# T-box transcription factor TBX1 (TBX1) in Homo sapiens [O43435]

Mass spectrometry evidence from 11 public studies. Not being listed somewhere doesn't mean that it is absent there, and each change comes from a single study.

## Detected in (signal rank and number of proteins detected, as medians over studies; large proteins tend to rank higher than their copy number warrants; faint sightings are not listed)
sperm  no. 2600 of 5000 (3 studies, 740 to 5400)
HEK293T cells  no. 4300 of 7600 (1 study)
D283 Med cells  no. 6000 of 9600 (1 study)

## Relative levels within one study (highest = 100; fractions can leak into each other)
HCC2157 cells 100, SUM185PE cells 85, HCC1599 cells 83, MDA-MB-453 cells 64, down to HCC1937 cells 37

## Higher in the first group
MALAT1 knockdown vs negative control [human LM3 hepatocellular carcinoma cells]: quantified only in MALAT1 knockdown (n=3)

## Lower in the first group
TM9SF2 knockdown vs non-targeting shRNA control [human H460 lung cancer cells]: 1.7x (n=3)
chronic heat stress 39 °C for 4 days vs 37 °C, Hsp90α knockout [human HEK293T cells]: 1.9x (n=3)

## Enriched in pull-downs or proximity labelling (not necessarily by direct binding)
MAFG miniTurbo pull-down (DMSO) vs NLS-miniTurbo control [streptavidin pull-downs of biotinylated proteins from human HEK293T cells expressing miniTurbo fusions]: quantified only in MAFG DMSO (n=2)
ZNF746 miniTurbo pull-down (DMSO) vs NLS-miniTurbo control [streptavidin pull-downs of biotinylated proteins from human HEK293T cells expressing miniTurbo fusions]: quantified only in ZNF746 DMSO (n=3)

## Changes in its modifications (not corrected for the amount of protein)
S327 phosphorylation (O43435): additional 10% serum (10 min) vs untreated [human SU-DHL-4 cells]: 3.7x higher (n=4)